# Rattus norvegicus Ctsz, Cathepsin Z

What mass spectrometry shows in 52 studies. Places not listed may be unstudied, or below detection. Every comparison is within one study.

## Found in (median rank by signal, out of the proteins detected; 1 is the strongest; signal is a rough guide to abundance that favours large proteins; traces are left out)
NR8383 cells; rank 120 of 3700 (2 studies, 75 to 170)
NR8383 macrophages; rank 100 of 1300 (1 study)
R28 cells; rank 290 of 4200 (1 study)
thymus; rank 330 of 3800 (1 study)
spleen; rank 310 of 2600 (1 study)
cerebrospinal fluid; rank 200 of 730 (2 studies, 94 to 300)
heart primordium; rank 720 of 7200 (1 study)
urine; rank 370 of 1900 (1 study)
lung; rank 620 of 5100 (3 studies, 380 to 1300)
intestinal fluid; rank 300 of 480 (1 study)
primitive heart tube; rank 1300 of 7100 (1 study)
colon; rank 790 of 1800 (1 study)
bronchoalveolar lavage fluid; rank 680 of 1100 (1 study)
liver; rank 1200 of 3400 (11 studies, middle half 1100 to 1400)
atrial cardiomyocytes; rank 1400 of 4400 (1 study)
skeletal muscle; rank 1300 of 3400 (1 study)
kidney; rank 1900 of 7300 (3 studies, 1800 to 3400)
submandibular gland; rank 1700 of 4700 (1 study)
cardiomyocyte-neuron co-culture; rank 1300 of 2500 (1 study)
ovary; rank 1300 of 2400 (1 study)
cardiomyocytes; rank 1700 of 4000 (3 studies, 1000 to 2500)
glomerulus; rank 2200 of 6200 (1 study)
bone marrow mesenchymal stromal cells; rank 2800 of 7300 (1 study)
spinal cord; rank 2600 of 5700 (4 studies, 1700 to 3800)
cerebral cortex; rank 2200 of 3900 (1 study)
Sertoli cells; rank 2500 of 4400 (1 study)
heart; rank 2700 of 5400 (2 studies, 2600 to 2900)
kidney tubules; rank 2900 of 5900 (1 study)
neurointermediate lobe of pituitary; rank 3600 of 7400 (2 studies, 3400 to 3800)
frontal cortex; rank 3200 of 5800 (2 studies, 3100 to 3200)
right atrium; rank 3700 of 5700 (1 study)
hippocampus; rank 4500 of 8000 (3 studies, 3300 to 4600)
left atrium; rank 3900 of 5600 (1 study)

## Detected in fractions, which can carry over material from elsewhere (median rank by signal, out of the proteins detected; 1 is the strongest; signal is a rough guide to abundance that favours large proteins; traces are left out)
NR8383 cells, culture medium; rank 87 of 450 (1 study)
spleen, extracellular matrix extract; rank 120 of 480 (1 study)
NR8383 macrophages, culture medium; rank 140 of 540 (1 study)

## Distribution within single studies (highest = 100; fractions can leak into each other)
spleen 100, liver 22, lung 12, kidney 3
lung 100, skeletal muscle 35, kidney 26, testis 4
microvascular fragment spheroids 100, tumor cell spheroids 80, angiotumoroids 49

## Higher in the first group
MCAO with 7 days reperfusion vs sham [right cerebral cortex of adult rats]: 2.8× (n=4)
MCAO with 14 days reperfusion vs sham [right cerebral cortex of adult rats]: 4.3× (n=4)
TNBS-induced ulcerative colitis vs untreated control [colon tissue of rats]: 2.1× (n=3)
NHE6 knockout vs wild type [hippocampus of young (1.5-month-old) male rats]: 2.6× (n=7)
NHE6 knockout vs wild type [hippocampus of 8.5-month-old male rats]: 2.9× (n=7)

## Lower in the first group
angiotumoroid (tumor cells plus microvascular fragments) vs microvascular fragment spheroid [angiotumoroids of primary rat breast tumor cells co-cultured with adipose-derived microvascular fragments in low-attachment culture vs spheroids of rat adipose-derived microvascular fragments grown in low-attachment culture]: 1.9× (n=4)
bile acid diet (1% w/w, 10 days) vs control diet [colonic epithelial cells isolated from male Wistar Munich rats]: 1.4× (n=5)

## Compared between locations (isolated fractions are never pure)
cardiac fibroblasts vs cardiomyocytes [Rattus norvegicus]: 1.7× lower (n=3)
kidney vs lung [Rattus norvegicus]: 4× lower (n=8, technical repeats)
liver vs brain [Rattus norvegicus]: 19× higher (n=8, technical repeats)
lung vs kidney [Rattus norvegicus]: 3.6× higher (n=4)
testis vs liver, both fresh frozen [Rattus norvegicus]: 8.2× lower (n=4)
testis vs kidney [Rattus norvegicus]: 6.1× lower (n=4)